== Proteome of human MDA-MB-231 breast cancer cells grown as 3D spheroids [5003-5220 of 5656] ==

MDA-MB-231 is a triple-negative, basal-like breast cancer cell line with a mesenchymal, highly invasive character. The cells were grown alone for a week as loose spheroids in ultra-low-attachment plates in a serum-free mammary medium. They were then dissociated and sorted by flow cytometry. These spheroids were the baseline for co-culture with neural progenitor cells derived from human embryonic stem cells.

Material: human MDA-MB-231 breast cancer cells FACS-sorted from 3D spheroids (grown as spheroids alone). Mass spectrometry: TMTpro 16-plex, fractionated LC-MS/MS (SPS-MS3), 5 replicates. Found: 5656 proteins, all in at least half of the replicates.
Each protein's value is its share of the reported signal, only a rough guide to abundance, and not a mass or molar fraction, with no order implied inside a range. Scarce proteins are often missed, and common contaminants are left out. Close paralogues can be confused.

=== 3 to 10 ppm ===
gene name	name
AAMDC	Mth938 domain-containing protein
ABHD16A	Phosphatidylserine lipase ABHD16A
ABL2	Tyrosine-protein kinase ABL2
ACTR5	Actin-related protein 5
ADAM17	Disintegrin and metalloproteinase domain-containing protein 17
ADAP1	Arf-GAP with dual PH domain-containing protein 1
ALG2	Alpha-1,3/1,6-mannosyltransferase ALG2
AMDHD2	N-acetylglucosamine-6-phosphate deacetylase
ANKMY2	Ankyrin repeat and MYND domain-containing protein 2
ANKRD16	Ankyrin repeat domain-containing protein 16
ATG4C	Cysteine protease ATG4C
ATP2B4	Plasma membrane calcium-transporting ATPase 4
BACH1	Transcription regulator protein BACH1
BANP	Protein BANP
BCL9	B-cell CLL/lymphoma 9 protein
BICRA	BRD4-interacting chromatin-remodeling complex-associated protein
BMERB1	bMERB domain-containing protein 1
BRIP1	Fanconi anemia group J protein
BTBD2	BTB/POZ domain-containing protein 2
BTD	Biotinidase
BUB1	Mitotic checkpoint serine/threonine-protein kinase BUB1
C1D	Nuclear nucleic acid-binding protein C1D
C1orf122	Uncharacterized protein C1orf122
C5orf24	UPF0461 protein C5orf24
C7orf25	UPF0415 protein C7orf25
CABIN1	Calcineurin-binding protein cabin-1
CD276	CD276 antigen
CDKN1A	Cyclin-dependent kinase inhibitor 1
CEBPB	CCAAT/enhancer-binding protein beta
CHPF	Chondroitin sulfate synthase 2
CNOT7	CCR4-NOT transcription complex subunit 7
CORO2B	Coronin-2B
CPNE8	Copine-8
CPTP	Ceramide-1-phosphate transfer protein
CRCP	DNA-directed RNA polymerase III subunit RPC9
CRY1	Cryptochrome-1
CRYAB	Alpha-crystallin B chain
CYTH1	Cytohesin-1
DENND11	DENN domain-containing protein 11
DERL1	Derlin-1
DHODH	Dihydroorotate dehydrogenase (quinone), mitochondrial
DNAJC1	DnaJ homolog subfamily C member 1
DPH7	Diphthine methyltransferase
DTL	Denticleless protein homolog
DUSP6	Dual specificity protein phosphatase 6
E2F6	Transcription factor E2F6
EBF3	Transcription factor COE3
ECHDC3	Enoyl-CoA hydratase domain-containing protein 3, mitochondrial
ECM1	Extracellular matrix protein 1
EDRF1	Erythroid differentiation-related factor 1
EGF	Pro-epidermal growth factor
EIF2AK1	Eukaryotic translation initiation factor 2-alpha kinase 1
EIPR1	EARP and GARP complex-interacting protein 1
ELK1	ETS domain-containing protein Elk-1
ENG	Endoglin
EPHA7	Ephrin type-A receptor 7
ERBB3	Receptor tyrosine-protein kinase erbB-3
ERO1B	ERO1-like protein beta
ESPL1	Separin
ESS2	Splicing factor ESS-2 homolog
FAM118B	Protein FAM118B
FAM193A	Protein FAM193A
FAM221A	Protein FAM221A
FBH1	F-box DNA helicase 1
FBXL20	F-box/LRR-repeat protein 20
FBXO3	F-box only protein 3
FCSK	L-fucose kinase
FKRP	Ribitol 5-phosphate transferase FKRP
FOXP4	Forkhead box protein P4
FOXRED2	FAD-dependent oxidoreductase domain-containing protein 2
GAB2	GRB2-associated-binding protein 2
GDPGP1	GDP-D-glucose phosphorylase 1
GNPAT	Dihydroxyacetone phosphate acyltransferase
GOSR1	Golgi SNAP receptor complex member 1
GPX7	Glutathione peroxidase 7
GTF2H3	General transcription factor IIH subunit 3
GTF3C6	General transcription factor 3C polypeptide 6
HDAC3	Histone deacetylase 3
HDAC7	Histone deacetylase 7
HEG1	Protein HEG homolog 1
HMGXB4	HMG domain-containing protein 4
HOMER2	Homer protein homolog 2
HSD17B7	3-keto-steroid reductase/17-beta-hydroxysteroid dehydrogenase 7
IFT70B	Intraflagellar transport protein 70B
IFTAP	Intraflagellar transport-associated protein
IMP3	U3 small nucleolar ribonucleoprotein protein IMP3
IMPACT	Protein IMPACT
INTS8	Integrator complex subunit 8
ITPKB	Inositol-trisphosphate 3-kinase B
ITPR1	Inositol 1,4,5-trisphosphate-gated calcium channel ITPR1
JARID2	Protein Jumonji
JMY	Junction-mediating and -regulatory protein
KANSL3	KAT8 regulatory NSL complex subunit 3
KATNAL1	Katanin p60 ATPase-containing subunit A-like 1
KCTD18	BTB/POZ domain-containing protein KCTD18
KDM5A	Lysine-specific demethylase 5A
KIF14	Kinesin-like protein KIF14
KLHL36	Kelch-like protein 36
LIAT1	Protein LIAT1
LYRM2	LYR motif-containing protein 2
MAD2L1BP	MAD2L1-binding protein
MALSU1	Mitochondrial assembly of ribosomal large subunit protein 1
MANEA	Glycoprotein endo-alpha-1,2-mannosidase
MARVELD2	MARVEL domain-containing protein 2
MBD4	Methyl-CpG-binding domain protein 4
MBNL1	Muscleblind-like protein 1
MED10	Mediator of RNA polymerase II transcription subunit 10
MED23	Mediator of RNA polymerase II transcription subunit 23
MED25	Mediator of RNA polymerase II transcription subunit 25
MEF2A	Myocyte-specific enhancer factor 2A
MEX3C	RNA-binding E3 ubiquitin-protein ligase MEX3C
MINDY3	Ubiquitin carboxyl-terminal hydrolase MINDY-3
MLLT6	Protein AF-17
MND1	Meiotic nuclear division protein 1 homolog
MRPL27	Large ribosomal subunit protein bL27m
MTFR1	Mitochondrial fission regulator 1
MUS81	Structure-specific endonuclease subunit MUS81
NAGS	N-acetylglutamate synthase, mitochondrial
NCBP2AS2	Protein NCBP2AS2
NCOA1	Nuclear receptor coactivator 1
NDUFB3	NADH dehydrogenase [ubiquinone] 1 beta subcomplex subunit 3
NDUFS5	NADH dehydrogenase [ubiquinone] iron-sulfur protein 5
NECTIN1	Nectin-1
NEPRO	Nucleolus and neural progenitor protein
NFATC3	Nuclear factor of activated T-cells, cytoplasmic 3
NOL12	Nucleolar protein 12
NTAN1	Protein N-terminal asparagine amidohydrolase
NTAQ1	Protein N-terminal glutamine amidohydrolase
NUDT16L1	Tudor-interacting repair regulator protein
NXT2	NTF2-related export protein 2
OLFML3	Olfactomedin-like protein 3
OSBPL6	Oxysterol-binding protein-related protein 6
OTUD5	OTU domain-containing protein 5
PANK3	Pantothenate kinase 3
PAXIP1	PAX-interacting protein 1
PCDHB13	Protocadherin beta-13
PCID2	PCI domain-containing protein 2
PHC3	Polyhomeotic-like protein 3
PLEK2	Pleckstrin-2
PLEKHJ1	Pleckstrin homology domain-containing family J member 1
PNKD	Probable thioesterase PNKD
POC5	Centrosomal protein POC5
POLR2I	DNA-directed RNA polymerase II subunit RPB9
POLR2K	DNA-directed RNA polymerases I, II, and III subunit RPABC4
POMP	Proteasome maturation protein
PPP1R9A	Neurabin-1
PPP3CC	Serine/threonine-protein phosphatase 2B catalytic subunit gamma isoform
PRPF40B	Pre-mRNA-processing factor 40 homolog B
PTK7	Inactive tyrosine-protein kinase 7
PUS3	tRNA pseudouridine(38/39) synthase
PUSL1	tRNA pseudouridine synthase-like 1
RAB6B	Ras-related protein Rab-6B
RANBP10	Ran-binding protein 10
RAP1GAP	Rap1 GTPase-activating protein 1
RASSF5	Ras association domain-containing protein 5
RBCK1	RanBP-type and C3HC4-type zinc finger-containing protein 1
RBM4B	RNA-binding protein 4B
RCSD1	CapZ-interacting protein
RERE	Arginine-glutamic acid dipeptide repeats protein
RGS19	Regulator of G-protein signaling 19
RILP	Rab-interacting lysosomal protein
RIOK2	Serine/threonine-protein kinase RIO2
ROGDI	Protein rogdi homolog
RTKN	Rhotekin
SCML2	Sex comb on midleg-like protein 2
SCRN2	Secernin-2
SEPHS2	Selenide, water dikinase 2
SFT2D3	Vesicle transport protein SFT2C
SHPK	Sedoheptulokinase
SKP2	S-phase kinase-associated protein 2
SLC27A4	Long-chain fatty acid transport protein 4
ST14	Suppressor of tumorigenicity 14 protein
STARD7	StAR-related lipid transfer protein 7, mitochondrial
STYX	Serine/threonine/tyrosine-interacting protein
SYNPO2	Synaptopodin-2
TBC1D16	TBC1 domain family member 16
TBC1D20	TBC1 domain family member 20
TBL2	Transducin beta-like protein 2
TCF20	Transcription factor 20
TEC	Tyrosine-protein kinase Tec
TEPSIN	AP-4 complex accessory subunit Tepsin
TFPI	Tissue factor pathway inhibitor
TIFA	TRAF-interacting protein with FHA domain-containing protein A
TMEM102	Transmembrane protein 102
TMEM167B	Protein kish-B
TMLHE	Trimethyllysine dioxygenase, mitochondrial
TNK2	Activated CDC42 kinase 1
TNRC6C	Trinucleotide repeat-containing gene 6C protein
TOP3A	DNA topoisomerase 3-alpha
TRAF6	TNF receptor-associated factor 6
TRAK1	Trafficking kinesin-binding protein 1
TSPYL1	Testis-specific Y-encoded-like protein 1
TSSC4	U5 small nuclear ribonucleoprotein TSSC4
TTPAL	Alpha-tocopherol transfer protein-like
TUBD1	Tubulin delta chain
UBE2G2	Ubiquitin-conjugating enzyme E2 G2
UBE3B	Ubiquitin-protein ligase E3B
UBQLN4	Ubiquilin-4
UGGT2	UDP-glucose:glycoprotein glucosyltransferase 2
UHMK1	Serine/threonine-protein kinase Kist
UNC13B	Protein unc-13 homolog B
UPF3A	Regulator of nonsense transcripts 3A
UTP18	U3 small nucleolar RNA-associated protein 18 homolog
VAV3	Guanine nucleotide exchange factor VAV3
VCPKMT	Protein N-lysine methyltransferase METTL21D
WASH4P	Putative WAS protein family homolog 4
WDR81	WD repeat-containing protein 81
WDTC1	WD and tetratricopeptide repeats protein 1
WNK3	Serine/threonine-protein kinase WNK3
YBX2	Y-box-binding protein 2
ZC3H13	Zinc finger CCCH domain-containing protein 13
ZDHHC20	Palmitoyltransferase ZDHHC20
ZFC3H1	Zinc finger C3H1 domain-containing protein
ZFX	Zinc finger X-chromosomal protein
ZNF143	Zinc finger protein 143
ZNF24	Zinc finger protein 24
ZNF746	Zinc finger protein 746
ZNF768	Zinc finger protein 768